# SAOUHSC_02829 Putative NAD(P)H nitroreductase SAOUHSC_02829 in Staphylococcus aureus

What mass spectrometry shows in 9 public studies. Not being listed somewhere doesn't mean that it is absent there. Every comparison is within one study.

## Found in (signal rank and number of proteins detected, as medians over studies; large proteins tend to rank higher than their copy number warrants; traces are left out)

cultured cells — #460 of 1500 (8 studies, middle half 410 to 570)

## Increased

3.13 µM I16 vs DMSO, exponential phase [Staphylococcus aureus NCTC 8325 cultures in exponential growth phase]: 2.2-fold (n=3)
3.13 µM I16 vs DMSO, stationary phase [Staphylococcus aureus NCTC 8325 cultures in stationary growth phase]: 2.9-fold (n=3)

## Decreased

monensin-resistant mutant 2 vs susceptible parent strain [Staphylococcus aureus USA300 JE2 strains grown in Mueller-Hinton broth]: 1.7-fold (n=2)
monensin-resistant mutant 4 vs susceptible parent strain [Staphylococcus aureus USA300 JE2 strains grown in Mueller-Hinton broth]: 2.2-fold (n=2)